**ahsa1l (AHA1, activator of heat shock protein ATPase homolog 1, like), Danio rerio**

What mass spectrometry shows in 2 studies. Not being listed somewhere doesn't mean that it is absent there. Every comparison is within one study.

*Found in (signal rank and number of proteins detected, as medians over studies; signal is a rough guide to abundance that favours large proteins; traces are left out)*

- embryo  #1900 of 7700 (1 study)
- ventricle  #2500 of 5000 (1 study)
- atrium  #2600 of 5300 (1 study)